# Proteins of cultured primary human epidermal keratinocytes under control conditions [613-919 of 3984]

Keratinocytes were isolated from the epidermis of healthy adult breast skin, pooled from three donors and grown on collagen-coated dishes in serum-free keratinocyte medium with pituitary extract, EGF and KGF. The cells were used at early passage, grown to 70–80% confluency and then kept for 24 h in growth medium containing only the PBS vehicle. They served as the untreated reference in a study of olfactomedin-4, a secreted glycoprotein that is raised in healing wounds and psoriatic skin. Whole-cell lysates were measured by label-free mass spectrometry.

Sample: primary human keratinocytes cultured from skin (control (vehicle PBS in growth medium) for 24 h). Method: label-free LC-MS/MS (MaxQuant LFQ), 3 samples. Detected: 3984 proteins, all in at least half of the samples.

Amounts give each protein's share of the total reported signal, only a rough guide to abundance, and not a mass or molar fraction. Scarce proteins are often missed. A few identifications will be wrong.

EIF1AX/EIF1AY (Eukaryotic translation initiation factor 1A, X-chromosomal) — 320 ppm
VASP (Vasodilator-stimulated phosphoprotein) — 320 ppm
RPL13 (Large ribosomal subunit protein eL13) — 320 ppm
DYNC1H1 (Cytoplasmic dynein 1 heavy chain 1) — 320 ppm
SMU1 (WD40 repeat-containing protein SMU1) — 310 ppm
YBX1 (Y-box-binding protein 1) — 310 ppm
DECR1 (2,4-dienoyl-CoA reductase [(3E)-enoyl-CoA-producing], mitochondrial) — 310 ppm
TSPYL1 (Testis-specific Y-encoded-like protein 1) — 310 ppm
MGST1 (Microsomal glutathione S-transferase 1) — 310 ppm
COPG1 (Coatomer subunit gamma-1) — 310 ppm
REXO2 (Oligoribonuclease, mitochondrial) — 310 ppm
MYO1B (Unconventional myosin-Ib) — 310 ppm
ATP5MG (ATP synthase F(0) complex subunit g, mitochondrial) — 310 ppm
LAMB3 (Laminin subunit beta-3) — 310 ppm
UBQLN1 (Ubiquilin-1) — 310 ppm
NME7 (Nucleoside diphosphate kinase homolog 7) — 310 ppm
PSMD6 (26S proteasome non-ATPase regulatory subunit 6) — 310 ppm
SDC1 (Syndecan-1) — 310 ppm
RPL14 (Large ribosomal subunit protein eL14) — 310 ppm
ALDH18A1 (Delta-1-pyrroline-5-carboxylate synthase) — 310 ppm
DSP (Desmoplakin) — 310 ppm
EIF3C/EIF3CL (Eukaryotic translation initiation factor 3 subunit C) — 310 ppm
RPL17 (Large ribosomal subunit protein uL22) — 310 ppm
KRT9 (Keratin, type I cytoskeletal 9) — 310 ppm
PSMD4 (26S proteasome non-ATPase regulatory subunit 4) — 310 ppm
CORO1C (Coronin-1C) — 310 ppm
UQCRC2 (Cytochrome b-c1 complex subunit 2, mitochondrial) — 310 ppm
SNRPG/SNRPGP15 (Small nuclear ribonucleoprotein G) — 310 ppm
DLST (Dihydrolipoyllysine-residue succinyltransferase component of 2-oxoglutarate dehydrogenase complex, mitochondrial) — 310 ppm
RAB8A (Ras-related protein Rab-8A) — 310 ppm
RPL32 (Large ribosomal subunit protein eL32) — 310 ppm
RTN3 (Reticulon-3) — 310 ppm
STRAP (Serine-threonine kinase receptor-associated protein) — 310 ppm
UBE2N/UBE2NL (Ubiquitin-conjugating enzyme E2 N) — 300 ppm
G6PD (Glucose-6-phosphate 1-dehydrogenase) — 300 ppm
STK24 (Serine/threonine-protein kinase 24) — 300 ppm
PSMB4 (Proteasome subunit beta type-4) — 300 ppm
EIF3A (Eukaryotic translation initiation factor 3 subunit A) — 300 ppm
MAT2A (S-adenosylmethionine synthase isoform type-2) — 300 ppm
COPA (Coatomer subunit alpha) — 300 ppm
EDF1 (Endothelial differentiation-related factor 1) — 300 ppm
DNAJB1 (DnaJ homolog subfamily B member 1) — 300 ppm
HMGB3 (High mobility group protein B3) — 300 ppm
SLC25A1 (Tricarboxylate transport protein, mitochondrial) — 300 ppm
HNRNPA3 (Heterogeneous nuclear ribonucleoprotein A3) — 300 ppm
STT3A (Dolichyl-diphosphooligosaccharide--protein glycosyltransferase subunit STT3A) — 300 ppm
ARPC5L (Actin-related protein 2/3 complex subunit 5-like protein) — 300 ppm
COPB2 (Coatomer subunit beta') — 300 ppm
B2M (Beta-2-microglobulin) — 300 ppm
AHSA1 (Activator of 90 kDa heat shock protein ATPase homolog 1) — 300 ppm
GLRX3 (Glutaredoxin-3) — 300 ppm
TXNDC5 (Thioredoxin domain-containing protein 5) — 300 ppm
COX7A2 (Cytochrome c oxidase subunit 7A2, mitochondrial) — 300 ppm
ACTN2 (Alpha-actinin-2) — 300 ppm
RARS1 (Arginine--tRNA ligase, cytoplasmic) — 300 ppm
PRPS2 (Ribose-phosphate pyrophosphokinase 2) — 300 ppm
YARS1 (Tyrosine--tRNA ligase, cytoplasmic) — 300 ppm
RANGAP1 (Ran GTPase-activating protein 1) — 290 ppm
HYPK (Huntingtin-interacting protein K) — 290 ppm
IRF6 (Interferon regulatory factor 6) — 290 ppm
ATP1B3 (Sodium/potassium-transporting ATPase subunit beta-3) — 290 ppm
CHMP1A (Charged multivesicular body protein 1a) — 290 ppm
DDT/DDTL (D-dopachrome decarboxylase) — 290 ppm
RDH11 (Retinol dehydrogenase 11) — 290 ppm
AHNAK2 (Protein AHNAK2) — 290 ppm
RUVBL1 (RuvB-like 1) — 290 ppm
PSMC6 (26S proteasome regulatory subunit 10B) — 290 ppm
EIF3D (Eukaryotic translation initiation factor 3 subunit D) — 290 ppm
SPCS3 (Signal peptidase complex subunit 3) — 290 ppm
NUDT5 (ADP-sugar pyrophosphatase) — 290 ppm
PPP2CB (Serine/threonine-protein phosphatase 2A catalytic subunit beta isoform) — 290 ppm
HSD17B4 (Peroxisomal multifunctional enzyme type 2) — 290 ppm
GART (Trifunctional purine biosynthetic protein adenosine-3) — 290 ppm
LDLR (Low-density lipoprotein receptor) — 290 ppm
ATP5MF (ATP synthase F(0) complex subunit f, mitochondrial) — 290 ppm
CAND1 (Cullin-associated NEDD8-dissociated protein 1) — 290 ppm
CTNND1 (Catenin delta-1) — 290 ppm
RPL3 (Large ribosomal subunit protein uL3) — 290 ppm
PSMC5 (26S proteasome regulatory subunit 8) — 280 ppm
DPY30 (Protein dpy-30 homolog) — 280 ppm
SH3BP5 (SH3 domain-binding protein 5) — 280 ppm
UBE2I (SUMO-conjugating enzyme UBC9) — 280 ppm
ITGB4 (Integrin beta-4) — 280 ppm
SEPTIN2 (Septin-2) — 280 ppm
THBS1 (Thrombospondin-1) — 280 ppm
ARL8B (ADP-ribosylation factor-like protein 8B) — 280 ppm
RPL19 (Large ribosomal subunit protein eL19) — 280 ppm
NDUFAF2 (NADH dehydrogenase [ubiquinone] 1 alpha subcomplex assembly factor 2) — 280 ppm
SCD (Stearoyl-CoA desaturase) — 280 ppm
PITPNB (Phosphatidylinositol transfer protein beta isoform) — 280 ppm
ARCN1 (Coatomer subunit delta) — 280 ppm
UBA6 (Ubiquitin-like modifier-activating enzyme 6) — 280 ppm
REEP5 (Receptor expression-enhancing protein 5) — 280 ppm
NDUFB10 (NADH dehydrogenase [ubiquinone] 1 beta subcomplex subunit 10) — 280 ppm
NIBAN2 (Protein Niban 2) — 280 ppm
EIF3G (Eukaryotic translation initiation factor 3 subunit G) — 270 ppm
UGP2 (UTP--glucose-1-phosphate uridylyltransferase) — 270 ppm
COPZ1 (Coatomer subunit zeta-1) — 270 ppm
SELENON (Selenoprotein N) — 270 ppm
ESYT1 (Extended synaptotagmin-1) — 270 ppm
ABCE1 (ATP-binding cassette sub-family E member 1) — 270 ppm
ENSA (Alpha-endosulfine) — 270 ppm
CA2 (Carbonic anhydrase 2) — 270 ppm
RPL15 (Large ribosomal subunit protein eL15) — 270 ppm
HNRNPF (Heterogeneous nuclear ribonucleoprotein F) — 270 ppm
SARS1 (Serine--tRNA ligase, cytoplasmic) — 270 ppm
BCCIP (BRCA2 and CDKN1A-interacting protein) — 270 ppm
PRKDC (DNA-dependent protein kinase catalytic subunit) — 270 ppm
YKT6 (Synaptobrevin homolog YKT6) — 270 ppm
ETFB (Electron transfer flavoprotein subunit beta) — 270 ppm
ATL3 (Atlastin-3) — 270 ppm
RPS6 (Small ribosomal subunit protein eS6) — 270 ppm
BANF1 (Barrier-to-autointegration factor) — 270 ppm
RPL35A (Large ribosomal subunit protein eL33) — 260 ppm
RPL6 (Large ribosomal subunit protein eL6) — 260 ppm
EIF2S3/EIF2S3B (Eukaryotic translation initiation factor 2 subunit 3) — 260 ppm
SEPTIN7 (Septin-7) — 260 ppm
KHSRP (Far upstream element-binding protein 2) — 260 ppm
ECHS1 (Enoyl-CoA hydratase, mitochondrial) — 260 ppm
PDCD10 (Programmed cell death protein 10) — 260 ppm
LMAN2 (Vesicular integral-membrane protein VIP36) — 260 ppm
ARF5 (ADP-ribosylation factor 5) — 260 ppm
FAF2 (FAS-associated factor 2) — 260 ppm
H2BC21/H2BC3/H2BC17/… (Histone H2B type 2-E) — 260 ppm
RRAS (Ras-related protein R-Ras) — 260 ppm
DTYMK (Thymidylate kinase) — 260 ppm
IARS1 (Isoleucine--tRNA ligase, cytoplasmic) — 260 ppm
U2AF2 (Splicing factor U2AF 65 kDa subunit) — 260 ppm
VAMP8 (Vesicle-associated membrane protein 8) — 260 ppm
H1-2/H1-4/H1-3 (Histone H1.2) — 260 ppm
SPTBN2 (Spectrin beta chain, non-erythrocytic 2) — 260 ppm
ACSL3 (Fatty acid CoA ligase Acsl3) — 260 ppm
SMG1 (Serine/threonine-protein kinase SMG1) — 260 ppm
PAFAH1B1 (Platelet-activating factor acetylhydrolase IB subunit beta) — 250 ppm
EPRS1 (Bifunctional glutamate/proline--tRNA ligase) — 250 ppm
TFG (Protein TFG) — 250 ppm
PFDN2 (Prefoldin subunit 2) — 250 ppm
GLS (Glutaminase kidney isoform, mitochondrial) — 250 ppm
SLC25A24 (Mitochondrial adenyl nucleotide antiporter SLC25A24) — 250 ppm
UQCRH (Cytochrome b-c1 complex subunit 6, mitochondrial) — 250 ppm
ARHGAP1 (Rho GTPase-activating protein 1) — 250 ppm
ATP5F1E/ATP5F1EP2 (ATP synthase F(1) complex subunit epsilon, mitochondrial) — 250 ppm
RPL8 (Large ribosomal subunit protein uL2) — 250 ppm
DAZAP1 (DAZ-associated protein 1) — 250 ppm
DBN1 (Drebrin) — 250 ppm
COX6C (Cytochrome c oxidase subunit 6C) — 250 ppm
PUF60 (Poly(U)-binding-splicing factor PUF60) — 250 ppm
PAK2 (Serine/threonine-protein kinase PAK 2) — 250 ppm
DDX5 (Probable ATP-dependent RNA helicase DDX5) — 250 ppm
SH3GLB1 (Endophilin-B1) — 250 ppm
PYCR2 (Pyrroline-5-carboxylate reductase 2) — 250 ppm
PREP (Prolyl endopeptidase) — 250 ppm
FARSB (Phenylalanine--tRNA ligase beta subunit) — 250 ppm
SEC22B (Vesicle-trafficking protein SEC22b) — 250 ppm
SEC61B (Protein transport protein Sec61 subunit beta) — 250 ppm
LRRFIP1 (Leucine-rich repeat flightless-interacting protein 1) — 250 ppm
HMOX2 (Heme oxygenase 2) — 250 ppm
PXN (Paxillin) — 250 ppm
RBBP7 (Histone-binding protein RBBP7) — 250 ppm
HNRNPC (Heterogeneous nuclear ribonucleoproteins C1/C2) — 250 ppm
RCN1 (Reticulocalbin-1) — 250 ppm
GALE (UDP-glucose 4-epimerase) — 250 ppm
NAA50 (N-alpha-acetyltransferase 50) — 250 ppm
CPNE3 (Copine-3) — 250 ppm
IDH3A (Isocitrate dehydrogenase [NAD] subunit alpha, mitochondrial) — 250 ppm
DCTN2 (Dynactin subunit 2) — 250 ppm
EIF4E (Eukaryotic translation initiation factor 4E) — 250 ppm
FUBP1 (Far upstream element-binding protein 1) — 250 ppm
BOLA2 (BolA-like protein 2) — 250 ppm
HADH (Hydroxyacyl-coenzyme A dehydrogenase, mitochondrial) — 250 ppm
MT-ATP6 (ATP synthase F(0) complex subunit a) — 250 ppm
SPCS1 (Signal peptidase complex subunit 1) — 250 ppm
GOT1 (Aspartate aminotransferase, cytoplasmic) — 250 ppm
XPO1 (Exportin-1) — 250 ppm
TOMM5 (Mitochondrial import receptor subunit TOM5 homolog) — 250 ppm
CDC37 (Hsp90 co-chaperone Cdc37) — 250 ppm
UBE2K (Ubiquitin-conjugating enzyme E2 K) — 250 ppm
LNPEP (Leucyl-cystinyl aminopeptidase) — 250 ppm
SEC11A (Signal peptidase complex catalytic subunit SEC11A) — 240 ppm
CD63 (CD63 antigen) — 240 ppm
RBM8A (RNA-binding protein 8A) — 240 ppm
CDV3 (Protein CDV3 homolog) — 240 ppm
RPL18A (Large ribosomal subunit protein eL20) — 240 ppm
TPP1 (Tripeptidyl-peptidase 1) — 240 ppm
IDI1 (Isopentenyl-diphosphate Delta-isomerase 1) — 240 ppm
PSMC2 (26S proteasome regulatory subunit 7) — 240 ppm
RPL7A (Large ribosomal subunit protein eL8) — 240 ppm
TMEM120A (Transmembrane protein 120A) — 240 ppm
SEPTIN11 (Septin-11) — 240 ppm
AKR1B1 (Aldo-keto reductase family 1 member B1) — 240 ppm
PDXK (Pyridoxal kinase) — 240 ppm
RECQL (ATP-dependent DNA helicase Q1) — 240 ppm
RPL36 (Large ribosomal subunit protein eL36) — 240 ppm
RPL27 (Large ribosomal subunit protein eL27) — 240 ppm
HLA-A (HLA class I histocompatibility antigen, A alpha chain) — 240 ppm
SRSF3 (Serine/arginine-rich splicing factor 3) — 240 ppm
PRDX4 (Peroxiredoxin-4) — 240 ppm
LMNB2 (Lamin-B2) — 240 ppm
DBNL (Drebrin-like protein) — 240 ppm
RAB21 (Ras-related protein Rab-21) — 240 ppm
UGDH (UDP-glucose 6-dehydrogenase) — 240 ppm
OXCT1 (Succinyl-CoA:3-ketoacid coenzyme A transferase 1, mitochondrial) — 240 ppm
CTPS1 (CTP synthase 1) — 240 ppm
HNRNPAB (Heterogeneous nuclear ribonucleoprotein A/B) — 240 ppm
MYOF (Myoferlin) — 230 ppm
ANXA8L1 (Annexin A8-like protein 1) — 230 ppm
TMPO (Lamina-associated polypeptide 2, isoforms beta/gamma) — 230 ppm
DPM1 (Dolichol-phosphate mannosyltransferase subunit 1) — 230 ppm
PPP1CB (Serine/threonine-protein phosphatase PP1-beta catalytic subunit) — 230 ppm
RPL13A (Large ribosomal subunit protein uL13) — 230 ppm
DIAPH1 (Protein diaphanous homolog 1) — 230 ppm
SLIRP (SRA stem-loop-interacting RNA-binding protein, mitochondrial) — 230 ppm
TMOD3 (Tropomodulin-3) — 230 ppm
ALDH4A1 (Delta-1-pyrroline-5-carboxylate dehydrogenase, mitochondrial) — 230 ppm
HPRT1 (Hypoxanthine-guanine phosphoribosyltransferase) — 230 ppm
KRT17 (Keratin, type I cytoskeletal 17) — 230 ppm
TM9SF3 (Transmembrane 9 superfamily member 3) — 230 ppm
VPS26A (Vacuolar protein sorting-associated protein 26A) — 230 ppm
VTA1 (Vacuolar protein sorting-associated protein VTA1 homolog) — 230 ppm
TM9SF2 (Transmembrane 9 superfamily member 2) — 230 ppm
ZMPSTE24 (CAAX prenyl protease 1 homolog) — 230 ppm
ME1 (NADP-dependent malic enzyme) — 230 ppm
PPP1R14B (Protein phosphatase 1 regulatory subunit 14B) — 230 ppm
SMS (Spermine synthase) — 230 ppm
IPO7 (Importin-7) — 230 ppm
TSN (Translin) — 230 ppm
IL1A (Interleukin-1 alpha) — 230 ppm
LYPLA1 (Acyl-protein thioesterase 1) — 220 ppm
VPS4B (Vacuolar protein sorting-associated protein 4B) — 220 ppm
RUVBL2 (RuvB-like 2) — 220 ppm
CTSZ (Cathepsin Z) — 220 ppm
TARDBP (TAR DNA-binding protein 43) — 220 ppm
VAPB (Vesicle-associated membrane protein-associated protein B/C) — 220 ppm
GDI1 (Rab GDP dissociation inhibitor alpha) — 220 ppm
SGTA (Small glutamine-rich tetratricopeptide repeat-containing protein alpha) — 220 ppm
SF3B3 (Splicing factor 3B subunit 3) — 220 ppm
CNN3 (Calponin-3) — 220 ppm
SRSF6 (Serine/arginine-rich splicing factor 6) — 220 ppm
TPD52 (Tumor protein D52) — 220 ppm
ARL8A (ADP-ribosylation factor-like protein 8A) — 220 ppm
STOML2 (Stomatin-like protein 2, mitochondrial) — 220 ppm
FADS2 (Acyl-CoA 6-desaturase) — 220 ppm
ANXA11 (Annexin A11) — 220 ppm
TOMM40 (Mitochondrial import receptor subunit TOM40 homolog) — 220 ppm
MOGS (Mannosyl-oligosaccharide glucosidase) — 220 ppm
EEF1E1 (Eukaryotic translation elongation factor 1 epsilon-1) — 220 ppm
SEPTIN9 (Septin-9) — 220 ppm
ARHGDIB (Rho GDP-dissociation inhibitor 2) — 220 ppm
PGM2 (Phosphopentomutase) — 220 ppm
HMGB2 (High mobility group protein B2) — 220 ppm
ROCK2 (Rho-associated protein kinase 2) — 220 ppm
FAM3C (Protein FAM3C) — 220 ppm
CNDP2 (Cytosolic non-specific dipeptidase) — 210 ppm
NASP (Nuclear autoantigenic sperm protein) — 210 ppm
SBDS (Ribosome maturation protein SBDS) — 210 ppm
SRPRA (Signal recognition particle receptor subunit alpha) — 210 ppm
ARL1 (ADP-ribosylation factor-like protein 1) — 210 ppm
RPL26/RPL26L1 (Large ribosomal subunit protein uL24) — 210 ppm
RO60 (RNA-binding protein RO60) — 210 ppm
RPL7 (Large ribosomal subunit protein uL30) — 210 ppm
SUCLG1 (Succinate--CoA ligase [ADP/GDP-forming] subunit alpha, mitochondrial) — 210 ppm
SCP2 (Sterol carrier protein 2) — 210 ppm
PFN2 (Profilin-2) — 210 ppm
APP (Amyloid-beta precursor protein) — 210 ppm
FERMT1 (Fermitin family homolog 1) — 210 ppm
HMCES (Abasic site processing protein HMCES) — 210 ppm
NAPA (Alpha-soluble NSF attachment protein) — 210 ppm
RPL23A (Large ribosomal subunit protein uL23) — 210 ppm
UQCRFS1/UQCRFS1P1 (Cytochrome b-c1 complex subunit Rieske, mitochondrial) — 210 ppm
SERPINB6 (Serpin B6) — 210 ppm
TMX3 (Protein disulfide-isomerase TMX3) — 210 ppm
EIF4EBP1 (Eukaryotic translation initiation factor 4E-binding protein 1) — 210 ppm
HIBADH (3-hydroxyisobutyrate dehydrogenase, mitochondrial) — 210 ppm
IMMT (MICOS complex subunit MIC60) — 210 ppm
G3BP1 (Ras GTPase-activating protein-binding protein 1) — 210 ppm
PSME3 (Proteasome activator complex subunit 3) — 210 ppm
CYB5R1 (NADH-cytochrome b5 reductase 1) — 210 ppm
SNX3 (Sorting nexin-3) — 210 ppm
LAMTOR5 (Ragulator complex protein LAMTOR5) — 210 ppm
ITGA3 (Integrin alpha-3) — 210 ppm
MCTS1/MCTS2 (Malignant T-cell-amplified sequence 1) — 210 ppm
ACAT1 (Acetyl-CoA acetyltransferase, mitochondrial) — 210 ppm
KPNA4 (Importin subunit alpha-3) — 210 ppm
CTNNB1 (Catenin beta-1) — 210 ppm
GPD2 (Glycerol-3-phosphate dehydrogenase, mitochondrial) — 200 ppm
ATP5MK (ATP synthase F(0) complex subunit k, mitochondrial) — 200 ppm
PC (Pyruvate carboxylase, mitochondrial) — 200 ppm
CORO1B (Coronin-1B) — 200 ppm
CARS1 (Cysteine--tRNA ligase, cytoplasmic) — 200 ppm
RPS15 (Small ribosomal subunit protein uS19) — 200 ppm
SARNP (SAP domain-containing ribonucleoprotein) — 200 ppm
NAA10 (N-alpha-acetyltransferase 10) — 200 ppm
LACTB2 (Endoribonuclease LACTB2) — 200 ppm
LETM1 (Mitochondrial proton/calcium exchanger protein) — 200 ppm
M6PR (Cation-dependent mannose-6-phosphate receptor) — 200 ppm
LSS (Lanosterol synthase) — 200 ppm
API5 (Apoptosis inhibitor 5) — 200 ppm
SARG (Specifically androgen-regulated gene protein) — 200 ppm
HARS1 (Histidine--tRNA ligase, cytoplasmic) — 200 ppm
ATP6V1A (V-type proton ATPase catalytic subunit A) — 200 ppm
HPF1 (Histone PARylation factor 1) — 200 ppm
NAA15 (N-alpha-acetyltransferase 15, NatA auxiliary subunit) — 200 ppm
PFDN4 (Prefoldin subunit 4) — 200 ppm
FUS (RNA-binding protein FUS) — 200 ppm
TRAP1 (Heat shock protein 75 kDa, mitochondrial) — 200 ppm
STOM (Stomatin) — 200 ppm
APMAP (Adipocyte plasma membrane-associated protein) — 200 ppm